## OX-2 membrane glycoprotein (CD200) in Homo sapiens

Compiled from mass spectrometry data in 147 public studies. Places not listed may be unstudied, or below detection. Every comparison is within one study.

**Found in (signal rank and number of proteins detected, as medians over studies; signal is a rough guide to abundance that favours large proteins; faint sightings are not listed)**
iPSC-derived dopaminergic neurons: rank 760 of 8800 (1 study)
cerebral cortex: rank 740 of 5600 (3 studies, 740 to 2100)
temporal cortex: rank 700 of 4800 (2 studies, 540 to 860)
iPSC-derived midbrain dopaminergic neurons: rank 1000 of 6800 (2 studies, 580 to 1400)
cerebellar cortex: rank 590 of 1500 (1 study)
pluripotent stem cell-derived neurons: rank 1000 of 4100 (1 study)
iPSC-derived neurons: rank 1200 of 5600 (4 studies, 600 to 2100)
cerebrospinal fluid: rank 640 of 1600 (3 studies, 530 to 660)
temporal lobe: rank 1000 of 3800 (1 study)
urine: rank 760 of 2000 (5 studies, 460 to 1400)
olfactory bulb: rank 980 of 3000 (2 studies, 860 to 1100)
bone marrow plasma cells: rank 1000 of 2800 (1 study)
cortical organoids: rank 1300 of 4800 (3 studies, 1200 to 3200)
frontal cortex: rank 1200 of 3700 (5 studies, 930 to 1800)
hippocampal graft (Homo sapiens with Mus musculus): rank 1700 of 7600 (1 study)
COR-L24 cells: rank 1900 of 8500 (1 study)
white matter: rank 1400 of 4100 (2 studies, 810 to 1900)
frontal lobe: rank 1100 of 3000 (1 study)
stem cell-derived islets: rank 1500 of 4700 (1 study)
premotor cortex: rank 1300 of 3700 (1 study)
parietal cortex: rank 1300 of 3700 (1 study)
CD4+ T cells: rank 1900 of 7700 (1 study)
brain: rank 1500 of 4700 (5 studies, 1000 to 2500)
medulloblastoma tumor: rank 2200 of 8300 (1 study)
midbrain organoids: rank 1200 of 2500 (1 study)
substantia nigra: rank 1700 of 4800 (3 studies, 750 to 2300)
cerebellum: rank 1500 of 3500 (4 studies, 630 to 1900)
telencephalic organoids: rank 1900 of 5900 (1 study)
brain organoids (Homo sapiens with Oropouche virus): rank 1800 of 5200 (1 study)
cerebral organoids: rank 2000 of 6100 (6 studies, 840 to 2800)
occipital cortex: rank 1600 of 3800 (1 study)
brainstem: rank 1700 of 4000 (1 study)
pancreatic islets: rank 1900 of 5200 (2 studies, 1500 to 2300)
dorsolateral prefrontal cortex: rank 1400 of 2800 (1 study)
iPSC-derived cortical neurons: rank 2100 of 5500 (2 studies, 980 to 3100)
TT cells: rank 2700 of 8100 (1 study)
iPSC-derived cardiomyocytes: rank 2800 of 8600 (2 studies, 2300 to 3300)
medulloblastoma: rank 2600 of 7700 (2 studies, 2100 to 3100)
dentate gyrus: rank 2200 of 4900 (1 study)
meninges: rank 1500 of 2400 (1 study)
middle temporal gyrus: rank 1800 of 3200 (1 study)
visceral adipose tissue: rank 1500 of 2300 (1 study)
hippocampus: rank 2100 of 4200 (3 studies, 830 to 2300)
stem cell-derived cardiomyocyte aggregates: rank 2100 of 4000 (1 study)
induced neurons: rank 2700 of 6100 (5 studies, 930 to 4700)
femoral artery: rank 2200 of 3600 (1 study)
prefrontal cortex: rank 2600 of 5000 (2 studies, 750 to 4400)
craniopharyngioma: rank 2200 of 3600 (1 study)
melanoma cells: rank 3100 of 7400 (1 study)
iPSC-derived neural cells: rank 3300 of 8300 (1 study)
placental villi (Homo sapiens with Zika virus): rank 2100 of 3200 (1 study)
high-grade glioma: rank 2500 of 4600 (1 study)
sensorimotor cortex: rank 2200 of 3200 (1 study)
placental villi: rank 2200 of 3200 (1 study)
granulosa cells: rank 2300 of 3400 (1 study)
valve interstitial cells: rank 3400 of 7600 (1 study)
ovarian tumor: rank 3800 of 8900 (1 study)
subcutaneous adipose tissue: rank 2500 of 3900 (2 studies, 1300 to 3700)
coronary artery smooth muscle cells: rank 2500 of 4000 (1 study)
kidney organoids: rank 2600 of 4200 (1 study)
neural stem cells: rank 3800 of 8400 (2 studies, 3800 to 3900)
dermal fibroblasts: rank 3500 of 5700 (1 study)
embryonic stem cells: rank 3900 of 7200 (3 studies, 2600 to 4500)
breast: rank 4000 of 7300 (1 study)
bile duct: rank 3200 of 4600 (1 study)
thoracic aorta: rank 3900 of 6800 (1 study)
iPSC-derived neuronal cells: rank 4200 of 7600 (1 study)
SH-SY5Y cells: rank 4200 of 7500 (7 studies, 1900 to 5200)
bone marrow mesenchymal stromal cells: rank 3700 of 5800 (1 study)
BE(2)-C cells: rank 4200 of 7400 (1 study)
induced pluripotent stem cells: rank 4300 of 7800 (3 studies, 4200 to 4500)
ARPE-19 cells: rank 4600 of 8300 (1 study)
pluripotent stem cells: rank 3800 of 5600 (1 study)
HEK293 cells: rank 4500 of 7700 (1 study)
lentoid bodies: rank 5100 of 8700 (1 study)
trophectoderm-like cells: rank 5200 of 8600 (1 study)
Merkel cell carcinoma xenograft tumor (Homo sapiens with Mus musculus): rank 6200 of 11000 (1 study)
U2OS cells: rank 5700 of 9000 (2 studies, 5100 to 6300)
SK-MEL-28 cells: rank 6300 of 11000 (1 study)
endothelial colony forming cells: rank 5600 of 8300 (1 study)

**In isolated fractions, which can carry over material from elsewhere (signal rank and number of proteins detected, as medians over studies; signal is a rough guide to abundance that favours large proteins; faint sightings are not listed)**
neuroblastoma xenograft, plasma membrane: rank 100 of 4300 (1 study)
SH-SY5Y cells, cell surface: rank 140 of 2300 (1 study)
NB-EBC1 cells, plasma membrane: rank 230 of 5000 (1 study)
EBV B lymphoblastoid cells, cell surface: rank 220 of 2700 (1 study)
REH cells, cell surface: rank 260 of 2300 (1 study)
brain, extracellular vesicles: rank 320 of 2400 (2 studies, 150 to 490)
cardiac progenitor cells, extracellular vesicles: rank 240 of 1300 (1 study)
NGP cells, plasma membrane: rank 530 of 5500 (1 study)
prefrontal cortex, large extracellular vesicles: rank 240 of 1100 (1 study)
angular gyrus, Sarkosyl-soluble fraction: rank 480 of 4000 (1 study)
plasma cells, cell surface: rank 530 of 3500 (1 study)
NBL-S cells, plasma membrane: rank 650 of 4800 (1 study)
SH-SY5Y cells, plasma membrane: rank 660 of 4600 (1 study)
brain white matter, myelin: rank 690 of 4600 (1 study)
fetal cortex cerebroids, insoluble extracellular matrix fraction: rank 540 of 2500 (1 study)
ascites, extracellular vesicles: rank 430 of 1500 (1 study)
Kelly cells, plasma membrane: rank 660 of 3400 (1 study)
iPSC-derived astrocytes, extracellular vesicles: rank 680 of 2700 (1 study)
angular gyrus, sarkosyl-insoluble fraction: rank 2100 of 7500 (1 study)

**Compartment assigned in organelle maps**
nucleus (UniProt gives cell membrane): SGBS preadipocytes
plasma membrane: iNeurons

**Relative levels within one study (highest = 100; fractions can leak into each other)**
REH cells cell surface 100, EBV B lymphoblastoid cells cell surface 95, TOM-1 cells cell surface 25, KOPN-8 cells cell surface 5
NALL-1 cells 100, COG-LL-394h cells 82, MHH-CALL-2 cells 79, COG-LL-355h cells 70, down to TANOUE cells 2
COR-L24 cells 100, TT cells 64
adipocytes 100, white adipose tissue 37
fractions of neural stem cells: nucleus 100, whole 58, cytosol 45

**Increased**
human cerebral organoids derived from stem cells | day 43 vs day 0 of differentiation | 1.5x (n=4)
human cerebral organoids derived from stem cells | day 70 vs day 0 of differentiation | 1.8x (n=4)
human cerebral organoids derived from stem cells | day 120 vs day 0 of differentiation | 1.7x (n=4)
primary chronic lymphocytic leukemia B cells from peripheral blood of patients, cultured ex vivo | 48 h after BCR stimulation vs before stimulation | 2.8x (n=6)
primary human coronary artery endothelial cells cultured for 7 days | 1% O2 vs 20% O2 for 7 days | 1.5x (n=5)
10-week cortical organoids differentiated from human induced pluripotent stem cells vs human induced pluripotent stem cells (UCLiOO017-A-1 line) | cortical organoids (IDMA medium) vs undifferentiated iPSCs | quantified only in IDMA organoid (n=3)
10-week cortical organoids differentiated from human induced pluripotent stem cells vs human induced pluripotent stem cells (UCLiOO017-A-1 line) | cortical organoids (BrainPhys medium) vs undifferentiated iPSCs | quantified only in BrainPhys organoid (n=3)
human neural stem cells differentiated in culture for 14 days vs human neural stem cells in culture | 14 days of differentiation (PBS) vs undifferentiated | 6.6x (n=3)
human hiPSC-derived Ngn2-induced neurons vs human hiPSCs | Ngn2-induced neurons (18 days) vs hiPSCs | 47x (n=2)
human iPSC-derived NGN2-induced glial-free excitatory neurons (igNeurons) differentiated from iPSCs | 9 days of differentiation vs undifferentiated iPSCs | 8.8x (n=3)
human iPSC-derived NGN2-induced glial-free excitatory neurons (igNeurons) differentiated from iPSCs | day 40 neurons vs undifferentiated iPSCs | 12x (n=3)
human iPSC-derived cells carrying doxycycline-inducible NGN2, cultured feeder-free | day 7 of neuronal induction vs undifferentiated iPSCs | 3.6x (n=3)
human iPSC-derived cells carrying doxycycline-inducible NGN2, cultured feeder-free | day 14 of neuronal induction vs undifferentiated iPSCs | 7.1x (n=3)
human KOLF2.1J iPSCs differentiated into neurons in culture | day 7 of neuronal differentiation vs undifferentiated iPSCs | 5.9x (n=5)
human KOLF2.1J iPSCs differentiated into neurons in culture | day 10 of neuronal differentiation vs undifferentiated iPSCs | 8.4x (n=5)
human KOLF2.1J iPSCs differentiated into neurons in culture | day 14 of neuronal differentiation vs undifferentiated iPSCs | 15x (n=5)
human KOLF2.1J iPSCs differentiated into neurons in culture | day 21 of neuronal differentiation vs undifferentiated iPSCs | 22x (n=5)
human KOLF2.1J iPSCs differentiated into neurons in culture | day 28 of neuronal differentiation vs undifferentiated iPSCs | 28x (n=5)
human NGN3-inducible iPSC-derived neurons (NGN3m line) differentiated in culture | day 5 vs day 0 of doxycycline-induced NGN3 differentiation | 3.2x (n=3)
human NGN3-inducible iPSC-derived neurons (NGN3m line) differentiated in culture | day 5 vs day 3 of doxycycline-induced NGN3 differentiation | quantified only in Day 5 (n=3)
human KGN granulosa tumor cells | 50 µM forskolin (24 h) vs ethanol solvent control | 2.6x (n=3)
in vitro differentiated human SGBS adipocytes | 10 µM TBBPA vs DMSO (8 days) | 1.7x (n=4)
human SH-SY5Y neuroblastoma cells | retinoic acid (7 days) vs vehicle | quantified only in RA 7 d (n=3)
human SH-SY5Y neuroblastoma cells | differentiated vs undifferentiated, wild type | 2.4x (n=3)
intact dorsal forebrain-enriched telencephalic organoids grown from human H9 embryonic stem cells | day 90 vs day 60 | 1.4x (n=3)

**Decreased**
extracellular vesicles isolated from human amniotic fluid | term vs second trimester gestation | 3.5x (n=6)
surgically resected breast tissue from patients with triple-negative breast cancer | triple-negative breast tumor vs matched adjacent non-tumor tissue | 2.7x (n=9)
H9 human embryonic stem cells differentiating into induced neurons by NGN2 induction | day 1 vs day 0 of neuronal differentiation | 1.8x (n=2)
H9 human embryonic stem cells differentiating into induced neurons by NGN2 induction | day 2 vs day 0 of neuronal differentiation | 2.6x (n=2)
H9 human embryonic stem cells differentiating into induced neurons by NGN2 induction | day 4 vs day 0 of neuronal differentiation | 3.9x (n=2)
H9 human embryonic stem cells differentiating into induced neurons by NGN2 induction | day 6 vs day 0 of neuronal differentiation | 3.4x (n=2); this study has 4 more such comparisons
small extracellular vesicles from the supernatant of human iPSC-derived astrocytes | JC polyomavirus infection (day 14) vs mock infection | 1.8x (n=4)
small extracellular vesicles from the supernatant of human iPSC-derived astrocytes | JC polyomavirus infection (day 21) vs mock infection | 2x (n=4)
human induced pluripotent stem cells differentiated into keratinocytes in culture | day 17 of differentiation vs day 0 | quantified only in Day 0 (n=5)
human NGN3-inducible iPSC-derived neurons (NGN3m line) differentiated in culture | day 1 vs day 0 of doxycycline-induced NGN3 differentiation | 1.6x (n=3)
human NGN3-inducible iPSC-derived neurons (NGN3m line) differentiated in culture | day 3 vs day 0 of doxycycline-induced NGN3 differentiation | quantified only in Day 0 (n=3)
human Ff-I01 iPSCs differentiated into hepatocyte-like cells in 2D culture | day 4 of differentiation vs day 0 iPSCs | 2.3x (n=2)
human Ff-I01 iPSCs differentiated into hepatocyte-like cells in 2D culture | day 7 of differentiation vs day 0 iPSCs | 1.8x (n=3)
human Ff-I01 iPSCs differentiated into hepatocyte-like cells in 2D culture | day 9 of differentiation vs day 0 iPSCs | 1.8x (n=3)
human Ff-I01 iPSCs differentiated into hepatocyte-like cells in 2D culture | day 11 of differentiation vs day 0 iPSCs | 2.3x (n=3); this study has 3 more such comparisons
in vitro differentiated human SGBS adipocytes | rosiglitazone vs DMSO (4 days) | 2.1x (n=4)
in vitro differentiated human SGBS adipocytes | 10 µM TCBPS vs DMSO (4 days) | 1.9x (n=4)
in vitro differentiated human SGBS adipocytes | 10 µM TBBPS vs DMSO (8 days) | 1.6x (n=4)
human naive pluripotent stem cells differentiated in 2D culture toward trophectoderm | 2% DMSO vs N2B27 medium without DMSO | 2.6x
human umbilical vein endothelial cells (HUVEC) cultured under flow or static conditions | oscillatory shear stress vs static | 1.9x (n=4)
urine of adult people | CKD stage 3 vs healthy controls | 3.6x (n=6)
urine of adult people | CKD stage 5 vs healthy controls | 5.6x (n=6)
urine of adult people | CKD stage 5 vs CKD stage 1 | 4.1x (n=9)
urine of people in living kidney transplantation | recipients 4 weeks after transplantation vs donors before transplantation | 2x (n=23)

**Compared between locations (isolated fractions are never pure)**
extracellular vesicles isolated by density gradient from postmortem brain tissue of individuals with Alzheimer's disease | density fraction 4 (endo-lysosomal-enriched EVs) vs fraction 1 (plasma membrane-enriched EVs) | 1.7x lower (n=8)
extracellular vesicles isolated by density gradient from postmortem brain tissue of individuals with Alzheimer's disease | density fraction 8 vs fraction 1 | 2.4x lower (n=5)
Homo sapiens cardiac progenitor cells extracellular vesicles | P1 subpopulation vs unfractionated bulk sEVs | 2.5x higher (n=4)
Homo sapiens cardiac progenitor cells extracellular vesicles | P2 subpopulation vs unfractionated bulk sEVs | 2x higher (n=4)
small extracellular vesicles from human cardiac progenitor cell cultures, SEC-separated | P3 vs P2 subpopulation | 2.4x lower (n=4)
Homo sapiens CD4+ T cells | membrane/organelle fraction vs cytosol, resting cells | 2.2x higher (n=3)
cortical brain tissue of healthy adult humans | isolated cerebral vessels vs bulk cortical tissue | 9.8x lower (n=4)
human neural stem cells | nucleus vs whole cell input | 1.6x higher (n=4)
human neural stem cells | nucleus vs cytosol | 2x higher (n=4)
Homo sapiens | islets vs exocrine tissue, non-pregnant | 6.6x higher (n=6)
Homo sapiens cell surface | RS4;11 B-ALL cells vs EBV B lymphoblastoid cells | quantified only in EBV B cells (n=3)
Homo sapiens trophectoderm stem cells | extracellular vesicles vs whole cell lysate | quantified only in EVs (n=6)